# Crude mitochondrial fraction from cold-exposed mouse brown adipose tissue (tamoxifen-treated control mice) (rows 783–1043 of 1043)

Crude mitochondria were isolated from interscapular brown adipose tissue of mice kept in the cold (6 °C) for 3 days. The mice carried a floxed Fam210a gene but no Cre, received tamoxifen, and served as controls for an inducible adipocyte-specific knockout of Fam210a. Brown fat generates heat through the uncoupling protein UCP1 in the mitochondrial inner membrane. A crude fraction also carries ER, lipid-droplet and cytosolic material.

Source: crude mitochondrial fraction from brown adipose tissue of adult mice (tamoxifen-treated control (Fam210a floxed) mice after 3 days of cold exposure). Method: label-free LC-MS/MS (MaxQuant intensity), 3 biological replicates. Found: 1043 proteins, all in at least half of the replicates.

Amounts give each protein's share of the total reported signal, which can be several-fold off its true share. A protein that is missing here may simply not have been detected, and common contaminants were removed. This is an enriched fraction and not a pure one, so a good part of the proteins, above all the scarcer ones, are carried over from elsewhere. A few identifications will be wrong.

Metalloreductase STEAP4 (Steap4): 17 ppm, known location: cell membrane and Golgi; Protein 4.2 (Epb42): 17 ppm, known location: cell membrane and cytoplasm; Glutathione S-transferase Mu 7 (Gstm7/Gstm2/Gstm3): 17 ppm, known location: cytoplasm; Magnesium transporter MRS2 homolog, mitochondrial (Mrs2): 17 ppm, known location: mitochondrion; Small ribosomal subunit protein uS17m (Mrps17): 17 ppm, known location: mitochondrion; Protein NipSnap homolog 1 (Nipsnap1): 17 ppm, known location: mitochondrion; Integrin alpha-7 (Itga7): 17 ppm, known location: membrane; Guanine nucleotide-binding protein subunit alpha-11 (Gna11): 16 ppm, known location: cell membrane and cytoplasm; H-2 class I histocompatibility antigen, K-B alpha chain (H2-K1): 16 ppm, known location: membrane; Annexin A4 (Anxa4): 16 ppm, known location: zymogen granule membrane; Probable cysteine--tRNA ligase, mitochondrial (Cars2): 16 ppm, known location: mitochondrion.
Proton channel OTOP1 (Otop1): 16 ppm, known location: cell membrane and cell projection; 1,4-alpha-glucan-branching enzyme (Gbe1): 16 ppm; Ubiquinol-cytochrome c reductase complex assembly factor 2 (Uqcc2): 16 ppm, detected in 2 of 3, known location: mitochondrion; Serum paraoxonase/lactonase 3 (Pon3): 16 ppm, known location: secreted and extracellular space; Protein SCO1 homolog, mitochondrial (Sco1): 15 ppm, known location: mitochondrion; Syntaxin-12 (Stx12): 15 ppm, known location: endosome membrane and Golgi; Acyl-CoA-binding domain-containing protein 5 (Acbd5): 15 ppm, known location: peroxisome; Solute carrier family 25 member 44 (Slc25a44): 15 ppm, known location: mitochondrion; Immunoglobulin kappa constant (Igkc): 15 ppm; Frataxin, mitochondrial (Fxn): 15 ppm, detected in 2 of 3, known location: mitochondrion and cytoplasm; Protoporphyrinogen oxidase (Ppox): 15 ppm, detected in 2 of 3, known location: mitochondrion.
Calcineurin B homologous protein 1 (Chp1): 15 ppm, known location: nucleus and cytoplasm; ATP-dependent RNA helicase SUPV3L1, mitochondrial (Supv3l1): 14 ppm, known location: nucleus and mitochondrion; Transmembrane emp24 domain-containing protein 10 (Tmed10): 14 ppm, known location: endoplasmic reticulum and Golgi; Small ribosomal subunit protein uS11m (Mrps11): 14 ppm, known location: mitochondrion; Peptidyl-prolyl cis-trans isomerase B (Ppib): 14 ppm, known location: endoplasmic reticulum and melanosome; Histone H1.0 (H1-0): 14 ppm, known location: nucleus and chromosome; Caspase recruitment domain-containing protein 19 (Card19): 14 ppm, known location: endoplasmic reticulum and mitochondrion; Mitochondrial ornithine transporter 1 (Slc25a15): 14 ppm, known location: mitochondrion; Methyltransferase like 7A1 (Tmt1a): 14 ppm; Aldehyde dehydrogenase family 3 member A2 (Aldh3a2): 14 ppm, known location: membrane and microsome membrane; Mitochondrial import inner membrane translocase subunit TIM14 (Dnajc19): 14 ppm, known location: mitochondrion.
Small integral membrane protein 12 (Smim12): 14 ppm, known location: membrane; Saccharopine dehydrogenase-like oxidoreductase (Sccpdh): 14 ppm; Lipoyl amidotransferase LIPT1, mitochondrial (Lipt1): 14 ppm, known location: mitochondrion; Elongation factor 1-gamma (Eef1g): 14 ppm; Mitochondrial tRNA-specific 2-thiouridylase 1 (Trmu): 14 ppm, known location: mitochondrion; 3-ketoacyl-CoA thiolase B, peroxisomal (Acaa1b): 14 ppm, detected in 2 of 3, known location: peroxisome; Peroxisomal membrane protein PEX16 (Pex16): 14 ppm, known location: peroxisome; Solute carrier family 12 member 7 (Slc12a7): 14 ppm, known location: cell membrane; Carbonyl reductase [NADPH] 2 (Cbr2): 13 ppm, known location: mitochondrion; Quinone oxidoreductase (Cryz): 13 ppm, known location: cytoplasm; Clathrin heavy chain 1 (Cltc): 13 ppm, known location: cytoplasmic vesicle membrane and membrane.
Protein S100 (S100a1): 13 ppm, detected in 2 of 3; Inorganic pyrophosphatase (Ppa1): 13 ppm, detected in 2 of 3, known location: cytoplasm; Carbonic anhydrase 4 (Ca4): 13 ppm, known location: cell membrane; Protein disulfide-isomerase A6 (Pdia6): 13 ppm, known location: endoplasmic reticulum and cell membrane; Serine beta-lactamase-like protein LACTB, mitochondrial (Lactb): 13 ppm, known location: mitochondrion; Y+L amino acid transporter 2 (Slc7a6): 13 ppm, known location: cell membrane; Ras-related protein Rab-9A (Rab9a): 13 ppm, known location: cell membrane and endoplasmic reticulum; Methionine-R-sulfoxide reductase B2, mitochondrial (Msrb2): 12 ppm, known location: mitochondrion; Large ribosomal subunit protein uL2m (Mrpl2): 12 ppm, known location: mitochondrion; D-beta-hydroxybutyrate dehydrogenase, mitochondrial (Bdh1): 12 ppm, detected in 2 of 3, known location: mitochondrion; Large ribosomal subunit protein mL41 (Mrpl41): 12 ppm, known location: mitochondrion.
Alpha-soluble NSF attachment protein (Napa): 12 ppm, known location: cell membrane; RIKEN cDNA 2310061I04 gene (2310061I04Rik): 12 ppm; Decorin (Dcn): 12 ppm, known location: secreted and extracellular space; Large ribosomal subunit protein uL30m (Mrpl30): 12 ppm, known location: mitochondrion; Alpha-2-HS-glycoprotein (Ahsg): 12 ppm, known location: secreted; Iron-sulfur cluster assembly factor IBA57, mitochondrial (Iba57): 12 ppm, known location: mitochondrion; Large ribosomal subunit protein eL19 (Rpl19): 12 ppm, known location: cytoplasm; FAD-linked sulfhydryl oxidase ALR (Gfer): 12 ppm, known location: mitochondrion; Large ribosomal subunit protein uL15m (Mrpl15): 12 ppm, known location: mitochondrion; Small ribosomal subunit protein uS14m (Mrps14): 12 ppm, known location: mitochondrion; V-type proton ATPase 116 kDa subunit a 1 (Atp6v0a1): 12 ppm, known location: cytoplasmic vesicle and clathrin-coated vesicle membrane.
Protein disulfide-isomerase (P4hb): 12 ppm, known location: endoplasmic reticulum and melanosome; Hsc70-interacting protein (St13): 12 ppm, known location: cytoplasm; Proton-coupled zinc antiporter SLC30A9, mitochondrial (Slc30a9): 12 ppm, known location: mitochondrion and nucleus; Utrophin (Utrn): 12 ppm; Small ribosomal subunit protein uS7m (Mrps7): 12 ppm, known location: mitochondrion; Beta-sarcoglycan (Sgcb): 11 ppm, known location: cell membrane and sarcolemma; Actin-binding LIM protein 1 (Ablim1): 11 ppm; Ubiquinone biosynthesis protein COQ4 homolog, mitochondrial (Coq4): 11 ppm, known location: mitochondrion; 5-aminolevulinate synthase, non-specific, mitochondrial (Alas1): 11 ppm, detected in 2 of 3, known location: mitochondrion; Serine/threonine-protein phosphatase 2A 65 kDa regulatory subunit A alpha isoform (Ppp2r1a): 11 ppm, known location: cytoplasm and nucleus; Large ribosomal subunit protein bL17m (Mrpl17): 11 ppm, known location: mitochondrion.
Septin-7 (Septin7): 11 ppm, known location: cytoplasm and chromosome; Large ribosomal subunit protein bL21m (Mrpl21): 11 ppm, known location: mitochondrion; Eukaryotic translation initiation factor 5A-1 (Eif5a/Eif5a2): 11 ppm, detected in 2 of 3, known location: cytoplasm and nucleus; Protein PET100 homolog, mitochondrial (Pet100): 11 ppm, known location: membrane and mitochondrion; Antigen-presenting glycoprotein CD1d1 (Cd1d1/Cd1d2): 11 ppm, known location: cell membrane and endosome membrane; Sepiapterin reductase (Spr): 11 ppm, known location: cytoplasm; Histidine--tRNA ligase, mitochondrial (Hars2): 11 ppm, detected in 2 of 3, known location: mitochondrion; Fibrinogen gamma chain (Fgg): 11 ppm, known location: secreted; Ras-related protein R-Ras (Rras): 11 ppm, detected in 2 of 3, known location: cell membrane; Phosphatidate phosphatase LPIN1 (Lpin1): 11 ppm, known location: mitochondrion and cytoplasm; Probable arginine--tRNA ligase, mitochondrial (Rars2): 10 ppm, known location: mitochondrion.
A-kinase anchor protein 1, mitochondrial (Akap1): 10 ppm, detected in 2 of 3, known location: mitochondrion and endoplasmic reticulum; Calcium uniporter protein, mitochondrial (Mcu): 10 ppm, known location: mitochondrion; Endoribonuclease LACTB2 (Lactb2): 10 ppm, known location: mitochondrion; Patatin-like phospholipase domain-containing protein 2 (Pnpla2): 10 ppm, known location: lipid droplet and cell membrane; Protein transport protein Sec61 subunit beta (Sec61b): 10 ppm, known location: endoplasmic reticulum; Small ribosomal subunit protein eS19 (Rps19): 10 ppm, known location: cytoplasm and nucleus; V-type proton ATPase subunit d 1 (Atp6v0d1): 9.9 ppm, known location: membrane and lysosome; Cytochrome c oxidase assembly factor 6 homolog (Coa6): 9.9 ppm, known location: mitochondrion; Large ribosomal subunit protein uL16m (Mrpl16): 9.9 ppm, known location: mitochondrion; Neuropilin-1 (Nrp1): 9.8 ppm, known location: mitochondrion and cell membrane; Aquaporin-1 (Aqp1): 9.7 ppm, detected in 2 of 3, known location: cell membrane.
Transmembrane emp24 domain-containing protein 2 (Tmed2): 9.7 ppm, known location: cytoplasmic vesicle membrane and cytoplasmic vesicle; NADH dehydrogenase (ubiquinone) complex I, assembly factor 6 (Ndufaf6): 9.7 ppm, known location: mitochondrion; Tumor protein D54 (Tpd52l2): 9.6 ppm; NADP-dependent malic enzyme, mitochondrial (Me3): 9.6 ppm, detected in 2 of 3, known location: mitochondrion; Complement component receptor 1-like protein (Cr1l): 9.5 ppm, known location: membrane; Membrane-associated progesterone receptor component 1 (Pgrmc1): 9.5 ppm, known location: microsome membrane and endoplasmic reticulum; Prostaglandin E synthase 3 (Ptges3): 9.4 ppm, known location: cytoplasm; Peroxisomal biogenesis factor 3 (Pex3): 9.4 ppm, known location: peroxisome; Ras-related protein Rab-8A (Rab8a): 9.3 ppm, known location: cell membrane and Golgi; Coiled-coil domain-containing protein 127 (Ccdc127): 9.2 ppm; Tropomyosin 3, gamma (Tpm3): 9.1 ppm.
Large ribosomal subunit protein uL30 (Rpl7): 9 ppm, detected in 2 of 3, known location: cytoplasm; Cytochrome c oxidase assembly protein COX11, mitochondrial (Cox11): 9 ppm, known location: mitochondrion; Synaptophysin like 1 (Sypl1): 8.9 ppm; Large ribosomal subunit protein eL14 (Rpl14): 8.9 ppm, known location: cytoplasm; IST1 homolog (Ist1): 8.8 ppm, known location: cytoplasmic vesicle and cytoplasm; Septin-9 (Septin9): 8.8 ppm, known location: cytoplasm and cytoskeleton; Iron-sulfur cluster assembly enzyme ISCU (Iscu): 8.8 ppm, known location: mitochondrion; Large ribosomal subunit protein uL24m (Mrpl24): 8.7 ppm, detected in 2 of 3, known location: mitochondrion; 2-hydroxyacyl-CoA lyase 1 (Hacl1): 8.6 ppm, known location: peroxisome; Aldo-keto reductase family 1 member A1 (Akr1a1): 8.5 ppm, known location: cytoplasm and cytosol; Flotillin-1 (Flot1): 8.4 ppm, known location: cell membrane and endosome.
Serine protease inhibitor A3M (Serpina3m): 8.3 ppm, known location: secreted; Phospholipase B-like 1 (Plbd1): 8.3 ppm, known location: lysosome; Actin-related protein 3 (Actr3): 8.3 ppm, known location: cytoplasm and cytoskeleton; V-type proton ATPase subunit H (Atp6v1h): 8.1 ppm, known location: cytoplasmic vesicle and clathrin-coated vesicle membrane; Four and a half LIM domains protein 1 (Fhl1): 8.1 ppm, known location: cytoplasm and nucleus; Disks large homolog 1 (Dlg1): 8 ppm, known location: cell membrane and basolateral cell membrane; Acyl-coenzyme A synthetase ACSM3, mitochondrial (Acsm3): 8 ppm, detected in 2 of 3, known location: mitochondrion; Intermembrane lipid transfer protein VPS13A (Vps13a): 8 ppm, known location: mitochondrion and endoplasmic reticulum; Vesicle transport through interaction with t-SNAREs homolog 1B (Vti1b): 7.9 ppm, known location: early endosome membrane and late endosome membrane; Mitochondrial intermediate peptidase (Mipep): 7.9 ppm, known location: mitochondrion; Armadillo repeat-containing protein 10 (Armc10): 7.9 ppm, known location: endoplasmic reticulum and mitochondrion.
ATP-binding cassette sub-family B member 6 (Abcb6): 7.9 ppm, known location: cell membrane and mitochondrion; AHNAK nucleoprotein (Ahnak): 7.8 ppm; Electron transfer flavoprotein regulatory factor 1 (Etfrf1): 7.8 ppm, detected in 2 of 3, known location: mitochondrion; Translation initiation factor IF-2, mitochondrial (Mtif2): 7.7 ppm, detected in 2 of 3, known location: mitochondrion; Prenylcysteine oxidase 1 (Pcyox1): 7.7 ppm, known location: lysosome; Sorbin and SH3 domain-containing protein 1 (Sorbs1): 7.6 ppm, known location: cell junction and adherens junction; Pyrroline-5-carboxylate reductase 2 (Pycr2): 7.4 ppm, known location: cytoplasm and mitochondrion; Protein tyrosine phosphatase type IVA 1 (Ptp4a1): 7.4 ppm, known location: cell membrane and early endosome; Mitochondrial outer membrane protein SLC25A46 (Slc25a46): 7.3 ppm, detected in 2 of 3, known location: mitochondrion; Myosin light chain 1/3, skeletal muscle isoform (Myl1): 7.3 ppm, detected in 2 of 3; Small ribosomal subunit protein uS2 (Rpsa): 7.3 ppm, known location: cell membrane and cytoplasm.
Integrin alpha-1 (Itga1): 7.1 ppm, known location: membrane; Peroxisomal membrane protein PMP34 (Slc25a17): 7 ppm, known location: cytoplasm and peroxisome; ATP-dependent RNA helicase DDX3Y (Ddx3y/D1Pas1/Ddx3x): 7 ppm, known location: cytoplasm and nucleus; Very-long-chain (3R)-3-hydroxyacyl-CoA dehydratase 2 (Hacd2): 7 ppm, known location: endoplasmic reticulum; Large neutral amino acids transporter small subunit 4 (Slc43a2): 7 ppm, known location: cell membrane and basolateral cell membrane; Protein disulfide-isomerase A4 (Pdia4): 6.9 ppm, known location: endoplasmic reticulum and melanosome; Proteasome subunit alpha type-1 (Psma1): 6.9 ppm, known location: cytoplasm and nucleus; Heat shock 70 kDa protein 4 (Hspa4): 6.9 ppm, known location: cytoplasm; Ras-related protein Rap-1b (Rap1b): 6.9 ppm, detected in 2 of 3, known location: cell membrane and cytoplasm; Probable leucine--tRNA ligase, mitochondrial (Lars2): 6.9 ppm, detected in 2 of 3, known location: mitochondrion; Protein-glutamine gamma-glutamyltransferase 2 (Tgm2): 6.8 ppm, known location: cytoplasm and cytosol.
ADP-ribosylation factor 2 (Arf2/Arf1/Arf3/…): 6.8 ppm, detected in 2 of 3, known location: Golgi; Large ribosomal subunit protein bL28m (Mrpl28): 6.8 ppm, detected in 2 of 3, known location: mitochondrion; Carnitine O-palmitoyltransferase 1, liver isoform (Cpt1a): 6.8 ppm, known location: mitochondrion; V-type proton ATPase subunit C 1 (Atp6v1c1): 6.7 ppm, detected in 2 of 3, known location: cytoplasmic vesicle and secretory vesicle; Serine hydroxymethyltransferase, mitochondrial (Shmt2): 6.7 ppm, known location: mitochondrion and cytoplasm; Solute carrier family 25 member 33 (Slc25a33): 6.7 ppm, known location: mitochondrion; Triacylglycerol hydrolase DDHD2 (Ddhd2): 6.4 ppm, known location: cytoplasm and cytosol; Peroxisomal membrane protein 11B (Pex11b): 6.3 ppm, detected in 2 of 3, known location: peroxisome; Protein FAM234A (Fam234a): 6.3 ppm, detected in 2 of 3, known location: membrane; GTPase HRas (Hras/Kras/Nras): 5.8 ppm, detected in 2 of 3, known location: cell membrane and Golgi; Parkinson disease protein 7 homolog (Park7): 5.8 ppm, known location: cell membrane and cytoplasm.
Coiled-coil-helix-coiled-coil-helix domain containing 10 (Chchd10): 5.7 ppm, detected in 2 of 3; Protein FMC1 homolog (Fmc1): 5.7 ppm, detected in 2 of 3, known location: mitochondrion; Phytanoyl-CoA dioxygenase, peroxisomal (Phyh): 5.6 ppm, detected in 2 of 3, known location: peroxisome; Mitoferrin-2 (Slc25a28): 5.6 ppm, known location: mitochondrion; ATP-dependent 6-phosphofructokinase, platelet type (Pfkp): 5.5 ppm, known location: cytoplasm; Pentatricopeptide repeat-containing protein 2, mitochondrial (Ptcd2): 5.4 ppm, detected in 2 of 3, known location: mitochondrion; Annexin A7 (Anxa7): 5.4 ppm; Large ribosomal subunit protein eL6 (Rpl6): 5.3 ppm, known location: cytoplasm and cytosol; Large ribosomal subunit protein eL13 (Rpl13): 5.2 ppm, known location: cytoplasm; Cytochrome c oxidase assembly factor 5 (Coa5): 5.2 ppm, detected in 2 of 3; Large ribosomal subunit protein bL20m (Mrpl20): 5.2 ppm, detected in 2 of 3, known location: mitochondrion.
Threonine--tRNA ligase, mitochondrial (Tars2): 5.1 ppm, known location: mitochondrion; Small ribosomal subunit protein eS12 (Rps12): 5.1 ppm, detected in 2 of 3, known location: nucleus and nucleolus; Fibrinogen alpha chain (Fga): 5.1 ppm, detected in 2 of 3, known location: secreted; PALM2-AKAP2 fusion protein (Pakap): 5.1 ppm, detected in 2 of 3, known location: apical cell membrane; Dolichyl-diphosphooligosaccharide--protein glycosyltransferase 48 kDa subunit (Ddost): 5.1 ppm, detected in 2 of 3, known location: endoplasmic reticulum; Rho-related GTP-binding protein RhoG (Rhog): 5 ppm, detected in 2 of 3, known location: cell membrane; Dihydropyrimidinase-related protein 2 (Dpysl2): 5 ppm, detected in 2 of 3, known location: cytoplasm and cytosol; Transmembrane protein 79 (Tmem79): 5 ppm, known location: lysosome and Golgi; Translation factor Guf1, mitochondrial (Guf1): 4.9 ppm, known location: mitochondrion; Extended synaptotagmin-1 (Esyt1): 4.8 ppm, detected in 2 of 3, known location: endoplasmic reticulum and cell membrane; Xaa-Pro aminopeptidase 3 (Xpnpep3): 4.7 ppm, known location: mitochondrion and cytoplasm.
Beta-1-syntrophin (Sntb1): 4.7 ppm, detected in 2 of 3, known location: cell membrane and sarcolemma; Valine--tRNA ligase, mitochondrial (Vars2): 4.7 ppm, detected in 2 of 3, known location: mitochondrion; Transmembrane emp24 domain-containing protein 4 (Tmed4): 4.7 ppm, known location: endoplasmic reticulum; 6-phosphogluconolactonase (Pgls): 4.6 ppm, known location: cytoplasm; AP-1 complex subunit beta-1 (Ap1b1): 4.6 ppm, detected in 2 of 3, known location: cytoplasmic vesicle and clathrin-coated vesicle membrane; Ras-related protein Rab-8B (Rab8b): 4.5 ppm, known location: cell membrane and cytoplasmic vesicle; DnaJ homolog subfamily C member 5 (Dnajc5): 4.5 ppm, detected in 2 of 3, known location: cytoplasm and cytosol; Heterogeneous nuclear ribonucleoproteins A2/B1 (Hnrnpa2b1): 4.5 ppm, detected in 2 of 3, known location: nucleus and nucleoplasm; Large ribosomal subunit protein uL1 (Rpl10a): 4.4 ppm, detected in 2 of 3, known location: cytoplasm; Large ribosomal subunit protein eL15 (Rpl15): 4.3 ppm, detected in 2 of 3, known location: cytoplasm; Chloride intracellular channel protein 4 (Clic4): 4.3 ppm, known location: cytoplasm and cytoskeleton.
Peroxisomal membrane protein 11A (Pex11a): 4.3 ppm, known location: peroxisome; Thiosulfate sulfurtransferase/rhodanese-like domain-containing protein 3 (Tstd3): 4.2 ppm, detected in 2 of 3; Trans-Golgi network integral membrane protein 1 (Tgoln1/Tgoln2): 4.2 ppm, known location: cell membrane and Golgi; Choline transporter-like protein 1 (Slc44a1): 4.2 ppm, detected in 2 of 3, known location: cell membrane and mitochondrion; Protein NDRG3 (Ndrg3): 4.2 ppm, detected in 2 of 3; Translationally-controlled tumor protein (Tpt1): 4 ppm, detected in 2 of 3, known location: cytoplasm; Protein arginine methyltransferase NDUFAF7, mitochondrial (Ndufaf7): 3.9 ppm, known location: mitochondrion; Ras-related protein R-Ras2 (Rras2): 3.8 ppm, known location: cell membrane and Golgi; Armadillo repeat-containing protein 1 (Armc1): 3.8 ppm, detected in 2 of 3, known location: cytoplasm and mitochondrion; Heme-binding protein 1 (Hebp1): 3.8 ppm, detected in 2 of 3, known location: cytoplasm; CMRF35-like molecule 9 (Cd300lg): 3.6 ppm, detected in 2 of 3, known location: apical cell membrane and basolateral cell membrane.
Lysosomal acid glucosylceramidase (Gba1): 3.6 ppm, detected in 2 of 3, known location: lysosome; C-type lectin domain family 10 member A (Clec10a): 3.4 ppm, detected in 2 of 3, known location: membrane; Myosin regulatory light chain 12B (Myl12b/Myl9): 3.4 ppm, detected in 2 of 3; Putative lipid scramblase CLPTM1 (Clptm1): 3.3 ppm, known location: membrane; Radixin (Rdx): 3.3 ppm, detected in 2 of 3, known location: cell membrane and cytoplasm; NAD kinase 2, mitochondrial (Nadk2): 3.3 ppm, detected in 2 of 3, known location: mitochondrion; Serine protease HTRA2, mitochondrial (Htra2): 3.2 ppm, detected in 2 of 3, known location: mitochondrion; Alpha-N-acetylgalactosaminidase (Naga): 3.1 ppm, detected in 2 of 3, known location: lysosome; Nicotinamide/nicotinic acid mononucleotide adenylyltransferase 3 (Nmnat3): 3 ppm, detected in 2 of 3, known location: mitochondrion; Transmembrane protein 106B (Tmem106b): 2.9 ppm, detected in 2 of 3, known location: late endosome membrane and lysosome; Small ribosomal subunit protein uS12m (Mrps12): 2.9 ppm, detected in 2 of 3, known location: mitochondrion.
V-type proton ATPase subunit F (Atp6v1f): 2.8 ppm, known location: cytoplasmic vesicle and secretory vesicle; Carboxylesterase 1F (Ces1f): 2.8 ppm, detected in 2 of 3, known location: lipid droplet and cytoplasm; T-complex protein 1 subunit eta (Cct7): 2.8 ppm, detected in 2 of 3, known location: cytoplasm; Phosphoenolpyruvate carboxykinase [GTP], mitochondrial (Pck2): 2.7 ppm, detected in 2 of 3, known location: mitochondrion; Tropomyosin alpha-4 chain (Tpm4): 2.7 ppm, detected in 2 of 3, known location: cytoplasm and cytoskeleton; DnaJ homolog subfamily A member 1 (Dnaja1): 2.6 ppm, known location: membrane and cytoplasm; Transcription elongation factor, mitochondrial (Tefm): 2.6 ppm, known location: mitochondrion; HCLS1-associated protein X-1 (Hax1): 2.6 ppm, known location: mitochondrion and endoplasmic reticulum; Bone marrow stromal antigen 2 (Bst2): 2.6 ppm, detected in 2 of 3, known location: Golgi and cell membrane; Small ribosomal subunit protein eS28 (Rps28): 2.5 ppm, detected in 2 of 3, known location: cytoplasm and cytosol; Ubiquitin-conjugating enzyme E2 N (Ube2n): 2.5 ppm, detected in 2 of 3, known location: nucleus and cytoplasm.
Dolichyl-diphosphooligosaccharide--protein glycosyltransferase subunit DAD1 (Dad1): 2.5 ppm, detected in 2 of 3, known location: endoplasmic reticulum; Glycogen [starch] synthase, muscle (Gys1): 2.5 ppm, detected in 2 of 3; Adenylyl cyclase-associated protein 1 (Cap1): 2.4 ppm, detected in 2 of 3, known location: cell membrane; 2-iminobutanoate/2-iminopropanoate deaminase (Rida): 2.4 ppm, detected in 2 of 3, known location: cytoplasm and nucleus; Ubiquitin carboxyl-terminal hydrolase 5 (Usp5): 2.4 ppm, detected in 2 of 3, known location: cytoplasm and stress granule; Metal transporter CNNM2 (Cnnm2/Cnnm4/Cnnm1): 2.3 ppm, detected in 2 of 3, known location: cell membrane; N-acetylglucosamine-6-sulfatase (Gns): 2.3 ppm, detected in 2 of 3, known location: lysosome; Insulin receptor (Insr): 2.2 ppm, known location: cell membrane and recycling endosome membrane; Collagen, type VI, alpha 3 (Col6a3): 2.2 ppm, detected in 2 of 3; Y-box-binding protein 1 (Ybx1): 2.2 ppm, known location: cytoplasm and nucleus; Cysteine-rich protein 1 (Crip1): 2.1 ppm, detected in 2 of 3.
Transgelin-2 (Tagln2): 2.1 ppm, detected in 2 of 3; Stromal interaction molecule 1 (Stim1): 2 ppm, known location: cell membrane and endoplasmic reticulum; Basement membrane-specific heparan sulfate proteoglycan core protein (Hspg2): 2 ppm, detected in 2 of 3, known location: secreted and extracellular space; tRNA methyltransferase 10 homolog C (Trmt10c): 2 ppm, detected in 2 of 3, known location: mitochondrion; Pregnancy zone protein (Pzp): 1.9 ppm, detected in 2 of 3, known location: secreted; SERPINE1 mRNA-binding protein 1 (Serbp1): 1.9 ppm, known location: cytoplasm and nucleus; Bifunctional phosphoribosylaminoimidazole carboxylase/phosphoribosylaminoimidazole succinocarboxamide synthetase (Paics): 1.9 ppm, detected in 2 of 3; B-cell receptor-associated protein 29 (Bcap29): 1.9 ppm, known location: endoplasmic reticulum; DnaJ homolog subfamily A member 2 (Dnaja2): 1.9 ppm, detected in 2 of 3, known location: membrane; Platelet-activating factor acetylhydrolase 2, cytoplasmic (Pafah2): 1.8 ppm, detected in 2 of 3, known location: cytoplasm and membrane; Optic atrophy 3 protein homolog (Opa3): 1.7 ppm, detected in 2 of 3, known location: mitochondrion.
Deaminated glutathione amidase (Nit1): 1.5 ppm, detected in 2 of 3, known location: mitochondrion and cytoplasm; Complement C3 (C3): 1.5 ppm, detected in 2 of 3, known location: secreted and cell surface; Large ribosomal subunit protein eL18 (Rpl18): 1.5 ppm, detected in 2 of 3, known location: cytoplasm and cytosol; Cytoplasmic dynein 1 intermediate chain 2 (Dync1i2): 1.4 ppm, detected in 2 of 3, known location: cytoplasm and cytoskeleton; Kinesin-1 heavy chain (Kif5b): 1.3 ppm, known location: cytoplasm and cytoskeleton; Cytoplasmic dynein 1 heavy chain 1 (Dync1h1): 1.3 ppm, detected in 2 of 3, known location: cytoplasm and cytoskeleton; Vitamin D-binding protein (Gc): 1.2 ppm, detected in 2 of 3, known location: secreted; Plasma membrane calcium-transporting ATPase 1 (Atp2b1): 1 ppm, detected in 2 of 3, known location: cell membrane and basolateral cell membrane.